Baiap2l1 – BAR/IMD domain-containing adapter protein 2-like 1 in Rattus norvegicus

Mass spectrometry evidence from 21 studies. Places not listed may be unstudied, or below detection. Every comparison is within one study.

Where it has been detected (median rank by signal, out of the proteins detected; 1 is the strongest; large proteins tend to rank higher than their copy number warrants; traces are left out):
* liver  rank 1200 of 3900 (4 studies, 760 to 3100)
* INS-1 832/13 cells  rank 1200 of 3200 (1 study)
* prostate  rank 1400 of 3900 (1 study)
* Sertoli cells  rank 1700 of 4400 (1 study)
* cardiomyocytes  rank 2000 of 5500 (1 study)
* INS-1 cells  rank 2000 of 5000 (1 study)
* heart primordium  rank 2400 of 7200 (1 study)
* INS-1E cells  rank 3400 of 10000 (1 study)
* trigeminal ganglion  rank 2500 of 4800 (1 study)
* primitive heart tube  rank 3300 of 7100 (1 study)
* spinal cord  rank 3300 of 7100 (1 study)
* R28 cells  rank 2600 of 4200 (1 study)
* submandibular gland  rank 2800 of 4700 (1 study)
* kidney  rank 4700 of 7600 (2 studies, 4400 to 5000)
* bone marrow mesenchymal stromal cells  rank 5000 of 7300 (1 study)

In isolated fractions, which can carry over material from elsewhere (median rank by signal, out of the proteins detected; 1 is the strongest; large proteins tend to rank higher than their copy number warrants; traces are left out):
* L6 myoblasts, membranes  rank 1500 of 6200 (1 study)
* INS-1E cells, membranes  rank 2500 of 9300 (1 study)

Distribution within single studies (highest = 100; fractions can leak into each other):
* fractions of INS-1E cells: membranes 100, whole 73, cytoplasm 48, nucleus 36

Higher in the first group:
* 3 days of differentiation vs undifferentiated myoblasts [membrane-enriched fraction of rat L6 myoblast cell line differentiated into myotubes]: 1.5-fold (n=3)
* 7-day myotubes vs undifferentiated myoblasts [membrane-enriched fraction of rat L6 myoblast cell line differentiated into myotubes]: 1.9-fold (n=3)

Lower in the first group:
* 3D spheroid culture vs 2D monolayer culture [primary cells from DMBA-induced mammary tumours of female Wistar rats, expanded in culture]: 1.5-fold (n=5)
* Torin1 vs untreated, wild type [rat RCS chondrosarcoma cells]: 1.6-fold (n=4)

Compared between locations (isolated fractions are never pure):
* cytoplasm vs total lysate [Rattus norvegicus INS-1E cells]: 1.9-fold lower (n=3)
* nucleus vs total lysate [Rattus norvegicus INS-1E cells]: 2.1-fold lower (n=3)

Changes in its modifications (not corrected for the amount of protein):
* S261 phosphorylation (Q3KR97): hyperosmotic stress vs untreated [differentiated rat L6 myotubes]: 4.7-fold lower (n=3)
* S281 phosphorylation (Q3KR97): DNP vs untreated [differentiated rat L6 myotubes]: 4.6-fold lower (n=4)
* S281 phosphorylation (Q3KR97): hyperosmotic stress vs untreated [differentiated rat L6 myotubes]: 3.4-fold lower (n=3)
* S332 phosphorylation (Q3KR97): DNP vs untreated [differentiated rat L6 myotubes]: 2.1-fold higher (n=4)
* S332 phosphorylation (Q3KR97): aripiprazole vs untreated [differentiated rat L6 myotubes]: 2.8-fold higher (n=4)
* S332 phosphorylation (Q3KR97): hyperosmotic stress vs untreated [differentiated rat L6 myotubes]: 2-fold higher (n=3)
* S423 phosphorylation (Q3KR97): DNP vs untreated [differentiated rat L6 myotubes]: 1.8-fold higher (n=4)
* S423 phosphorylation (Q3KR97): aripiprazole vs untreated [differentiated rat L6 myotubes]: 2-fold higher (n=4)
* T252 phosphorylation (Q3KR97): hyperosmotic stress vs untreated [differentiated rat L6 myotubes]: 4.3-fold lower (n=3)
* T257 phosphorylation (Q3KR97): DNP vs untreated [differentiated rat L6 myotubes]: 1.6-fold lower (n=4)
* T257 phosphorylation (Q3KR97): hyperosmotic stress vs untreated [differentiated rat L6 myotubes]: 4.9-fold lower (n=3)
* T276 phosphorylation (Q3KR97): DNP vs untreated [differentiated rat L6 myotubes]: 1.7-fold lower (n=4)
* Y274 phosphorylation (Q3KR97): TPA vs untreated [differentiated rat L6 myotubes]: 2.7-fold higher (n=3)
* Y274 phosphorylation (Q3KR97): hyperosmotic stress vs untreated [differentiated rat L6 myotubes]: 1.8-fold higher (n=3)